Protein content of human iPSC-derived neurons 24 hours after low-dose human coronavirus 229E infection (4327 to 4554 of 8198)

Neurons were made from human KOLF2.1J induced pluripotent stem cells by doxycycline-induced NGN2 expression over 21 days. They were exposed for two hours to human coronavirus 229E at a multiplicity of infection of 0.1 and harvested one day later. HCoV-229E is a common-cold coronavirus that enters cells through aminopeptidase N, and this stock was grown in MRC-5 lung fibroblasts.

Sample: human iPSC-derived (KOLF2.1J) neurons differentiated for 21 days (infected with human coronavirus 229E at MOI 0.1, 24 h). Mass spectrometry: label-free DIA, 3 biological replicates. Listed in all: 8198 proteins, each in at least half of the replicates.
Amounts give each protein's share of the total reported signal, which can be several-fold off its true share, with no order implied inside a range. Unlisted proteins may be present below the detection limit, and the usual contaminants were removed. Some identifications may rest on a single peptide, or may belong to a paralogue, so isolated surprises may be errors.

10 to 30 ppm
gene	description
AACS	Acetoacetyl-CoA synthetase
AAR2	Protein AAR2 homolog
ACOX3	Peroxisomal acyl-coenzyme A oxidase 3
AHDC1	Transcription factor Gibbin
AKAP1	A-kinase anchor protein 1, mitochondrial
AKTIP	AKT-interacting protein
ALG11	GDP-Man:Man(3)GlcNAc(2)-PP-Dol alpha-1,2-mannosyltransferase
AMN1	Protein AMN1 homolog
APC	Adenomatous polyposis coli protein
ARHGAP18	Rho GTPase-activating protein 18
ARID3A	AT-rich interactive domain-containing protein 3A
ARL5A/ARL5B	ADP-ribosylation factor-like protein 5A
ASAP2	Arf-GAP with SH3 domain, ANK repeat and PH domain-containing protein 2
ATG13	Autophagy-related protein 13
ATG16L1	Autophagy-related protein 16-1
BCHE	Cholinesterase
BMPR2	Bone morphogenetic protein receptor type-2
BTN2A1	Butyrophilin subfamily 2 member A1
CAMK4	Calcium/calmodulin-dependent protein kinase type IV
CCM2	Cerebral cavernous malformations 2 protein
CDC27	Cell division cycle protein 27 homolog
CDK6	Cyclin-dependent kinase 6
CDKAL1	Threonylcarbamoyladenosine tRNA methylthiotransferase
CEBPZ	CCAAT/enhancer-binding protein zeta
CFAP298	Cilia- and flagella-associated protein 298
CFAP410	Cilia- and flagella-associated protein 410
CGGBP1	CGG triplet repeat-binding protein 1
CLCN5	H(+)/Cl(-) exchange transporter 5
CLU	Clusterin
CNOT9	CCR4-NOT transcription complex subunit 9
CNTN4	Contactin-4
COG1	Conserved oligomeric Golgi complex subunit 1
COG3	Conserved oligomeric Golgi complex subunit 3
COG4	Conserved oligomeric Golgi complex subunit 4
COG5	Conserved oligomeric Golgi complex subunit 5
COG8	Conserved oligomeric Golgi complex subunit 8
COQ6	Ubiquinone biosynthesis monooxygenase COQ6, mitochondrial
CRELD1	Protein disulfide isomerase CRELD1
CTTNBP2	Cortactin-binding protein 2
CUL7	Cullin-7
CYB5R4	Cytochrome b5 reductase 4
DCPS	m7GpppX diphosphatase
DDX24	ATP-dependent RNA helicase DDX24
DDX3Y	ATP-dependent RNA helicase DDX3Y
DDX47	Probable ATP-dependent RNA helicase DDX47
DDX49	Probable ATP-dependent RNA helicase DDX49
DDX56	Probable ATP-dependent RNA helicase DDX56
DHRS1	Dehydrogenase/reductase SDR family member 1
DHRS4/DHRS4L1	Dehydrogenase/reductase SDR family member 4
DIDO1	Death-inducer obliterator 1
DIP2A	Disco-interacting protein 2 homolog A
DNAJC17	DnaJ homolog subfamily C member 17
DOP1B	Protein DOP1B
DYRK1B	Dual specificity tyrosine-phosphorylation-regulated kinase 1B
ELMO1	Engulfment and cell motility protein 1
ERCC2	General transcription and DNA repair factor IIH helicase subunit XPD
FAM20B	Glycosaminoglycan xylosylkinase
FASTKD2	FAST kinase domain-containing protein 2, mitochondrial
FBXO21	F-box only protein 21
FKBP15	FK506-binding protein 15
FTH1	Ferritin heavy chain
FUBP3	Far upstream element-binding protein 3
FZD2/FZD7	Frizzled-2
GALNT13/GALNT1	Polypeptide N-acetylgalactosaminyltransferase 13
GAREM2	GRB2-associated and regulator of MAPK protein 2
GDPGP1	GDP-D-glucose phosphorylase 1
GFM2	Ribosome-releasing factor 2, mitochondrial
GIT2	ARF GTPase-activating protein GIT2
GLTP	Glycolipid transfer protein
GNG12	Guanine nucleotide-binding protein G(I)/G(S)/G(O) subunit gamma-12
GREB1	Protein GREB1
GRIK3	Glutamate receptor ionotropic, kainate 3
GTF3C2	General transcription factor 3C polypeptide 2
GTF3C3	General transcription factor 3C polypeptide 3
GUCY1A2	Guanylate cyclase soluble subunit alpha-2
HDAC4	Histone deacetylase 4
HEATR5B	HEAT repeat-containing protein 5B
HPCAL4	Hippocalcin-like protein 4
HS2ST1	Heparan sulfate 2-O-sulfotransferase 1
HS6ST1/HS6ST3	Heparan-sulfate 6-O-sulfotransferase 1
HSD17B8	(3R)-3-hydroxyacyl-CoA dehydrogenase
HSP90AA4P	Putative heat shock protein HSP 90-alpha A4
HSPA1B/HSPA1L/HSPA1A	Heat shock 70 kDa protein 1B
IMP3	U3 small nucleolar ribonucleoprotein protein IMP3
IPO11	Importin-11
IRF2BP1	Interferon regulatory factor 2-binding protein 1
JAG2	Protein jagged-2
KCNAB2	Voltage-gated potassium channel subunit beta-2
KCTD21/KCTD1	BTB/POZ domain-containing protein KCTD21
KDM4B	Lysine-specific demethylase 4B
KIT	Mast/stem cell growth factor receptor Kit
KRTCAP2	Dolichyl-diphosphooligosaccharide--protein glycosyltransferase subunit KCP2
LAMB1	Laminin subunit beta-1
LRRC41	Leucine-rich repeat-containing protein 41
LRWD1	Leucine-rich repeat and WD repeat-containing protein 1
LSG1	Large subunit GTPase 1 homolog
LY6H	Lymphocyte antigen 6H
MAEA	E3 ubiquitin-protein transferase MAEA
MAK16	Protein MAK16 homolog
MAN2B2	Epididymis-specific alpha-mannosidase
MANBA	Beta-mannosidase
MAPDA	N6-Methyl-AMP deaminase
MAPK7	Mitogen-activated protein kinase 7
MAPK8IP1	C-Jun-amino-terminal kinase-interacting protein 1
MCF2L	Guanine nucleotide exchange factor DBS
MCM6	DNA replication licensing factor MCM6
MDK	Midkine
MDP1	Magnesium-dependent phosphatase 1
MEAF6	Chromatin modification-related protein MEAF6
MED24	Mediator of RNA polymerase II transcription subunit 24
MFAP1	Microfibrillar-associated protein 1
MIA3	Transport and Golgi organization protein 1 homolog
MICOS10	MICOS complex subunit MIC10
MIX23	Protein MIX23
MKRN2	E3 ubiquitin-protein ligase makorin-2
MON1B	Vacuolar fusion protein MON1 homolog B
MRPL12	Large ribosomal subunit protein bL12m
MRPL57	Large ribosomal subunit protein mL63
MRPS12	Small ribosomal subunit protein uS12m
MTCL2	Microtubule cross-linking factor 2
MTIF3	Translation initiation factor IF-3, mitochondrial
NAA20	N-alpha-acetyltransferase 20
NAV3	Neuron navigator 3
NCEH1	Neutral cholesterol ester hydrolase 1
NEB/NEBL	Nebulin
NME7	Nucleoside diphosphate kinase homolog 7
NOC2L	Nucleolar complex protein 2 homolog
NOL6	Nucleolar protein 6
NPEPL1	Probable aminopeptidase NPEPL1
NPM3	Nucleoplasmin-3
NTF3	Neurotrophin-3
NUDT10	Diphosphoinositol polyphosphate phosphohydrolase 3-alpha
NUP62	Nuclear pore glycoprotein p62
OARD1	ADP-ribose glycohydrolase OARD1
OLFM2	Noelin-2
OTUD6B	Deubiquitinase OTUD6B
OXSM	3-oxoacyl-[acyl-carrier-protein] synthase, mitochondrial
PACC1	Proton-activated chloride channel
PATL1	Protein PAT1 homolog 1
PCBD2	Pterin-4-alpha-carbinolamine dehydratase 2
PDK3	[Pyruvate dehydrogenase (acetyl-transferring)] kinase isozyme 3, mitochondrial
PHETA1	Sesquipedalian-1
PNO1	RNA-binding protein PNO1
POLR1A	DNA-directed RNA polymerase I subunit RPA1
POLR1D	DNA-directed RNA polymerases I and III subunit RPAC2
POLR1F	DNA-directed RNA polymerase I subunit RPA43
POLR2G	DNA-directed RNA polymerase II subunit RPB7
POLR3F	DNA-directed RNA polymerase III subunit RPC6
POP1	Ribonucleases P/MRP protein subunit POP1
PPIE	Peptidyl-prolyl cis-trans isomerase E
PPP1R2	Protein phosphatase inhibitor 2
PRPF39	Pre-mRNA-processing factor 39
PRSS12	Neurotrypsin
PTP4A3	Protein tyrosine phosphatase type IVA 3
PTPRT	Receptor-type tyrosine-protein phosphatase T
PUM2	Pumilio homolog 2
RAB3IP	Rab-3A-interacting protein
RABEPK	Rab9 effector protein with kelch motifs
RASA2	Ras GTPase-activating protein 2
RCC1L	RCC1-like G exchanging factor-like protein
RFC3	Replication factor C subunit 3
RIDA	2-iminobutanoate/2-iminopropanoate deaminase
RIMS4	Regulating synaptic membrane exocytosis protein 4
RRM2B	Ribonucleoside-diphosphate reductase subunit M2 B
RRP1	Ribosomal RNA processing protein 1 homolog A
RSPRY1	RING finger and SPRY domain-containing protein 1
RSRC2	Arginine/serine-rich coiled-coil protein 2
RWDD4	RWD domain-containing protein 4
SBF2	Myotubularin-related protein 13
SCAP	Sterol regulatory element-binding protein cleavage-activating protein
SCN2A	Sodium channel protein type 2 subunit alpha
SCN9A	Sodium channel protein type 9 subunit alpha
SDSL	Serine dehydratase-like
SERPINE2	Glia-derived nexin
SLC16A2	Monocarboxylate transporter 8
SLC39A7	Zinc transporter SLC39A7
SLC5A3	Sodium/myo-inositol cotransporter
SLC6A8	Sodium- and chloride-dependent creatine transporter 1
SLC7A14	Solute carrier family 7 member 14
SLC9A1	Sodium/hydrogen exchanger 1
SLMAP	Sarcolemmal membrane-associated protein
SMARCC1	SWI/SNF complex subunit SMARCC1
SMCR8	Guanine nucleotide exchange protein SMCR8
SMPD1	Sphingomyelin phosphodiesterase
SPPL2B	Signal peptide peptidase-like 2B
ST7	Suppressor of tumorigenicity 7 protein
STAG2/STAG1	Cohesin subunit SA-2
STAM2	Signal transducing adapter molecule 2
STIM1	Stromal interaction molecule 1
STMN3	Stathmin-3
SYNE2	Nesprin-2
TDG	G/T mismatch-specific thymine DNA glycosylase
TECPR2	Tectonin beta-propeller repeat-containing protein 2
TERF2	Telomeric repeat-binding factor 2
TEX2	Testis-expressed protein 2
TMEM127	Transmembrane protein 127
TMEM147	BOS complex subunit TMEM147
TMEM263	Transmembrane protein 263
TMEM68	DGAT1/2-independent enzyme synthesizing storage lipids
TPBGL	Trophoblast glycoprotein-like
TRAF2	TNF receptor-associated factor 2
TRAPPC13	Trafficking protein particle complex subunit 13
TRIM24	Transcription intermediary factor 1-alpha
TRIM33	E3 ubiquitin-protein ligase TRIM33
TRMT1	tRNA (guanine(26)-N(2))-dimethyltransferase
TRMT6	tRNA (adenine(58)-N(1))-methyltransferase non-catalytic subunit TRM6
TST	Thiosulfate sulfurtransferase
TUT7	Terminal uridylyltransferase 7
UBE2H	Ubiquitin-conjugating enzyme E2 H
UBQLN2	Ubiquilin-2
USE1	Vesicle transport protein USE1
UTP4	U3 small nucleolar RNA-associated protein 4 homolog
VASH1	Tubulinyl-Tyr carboxypeptidase 1
WARS2	Tryptophan--tRNA ligase, mitochondrial
WASF2	Actin-binding protein WASF2
WDR91	WD repeat-containing protein 91
WWP1/WWP2	NEDD4-like E3 ubiquitin-protein ligase WWP1
XIAP	E3 ubiquitin-protein ligase XIAP
XPO4	Exportin-4
YTHDF2	YTH domain-containing family protein 2
ZC3H11A/ZC3H11B	Zinc finger CCCH domain-containing protein 11A
ZC3HAV1L	Zinc finger CCCH-type antiviral protein 1-like
ZCCHC17	Zinc finger CCHC domain-containing protein 17
ZDHHC4	Palmitoyltransferase ZDHHC4
ZDHHC5	Palmitoyltransferase ZDHHC5
ZER1	Protein zer-1 homolog
ZNF532	Zinc finger protein 532
ZPR1	Zinc finger protein ZPR1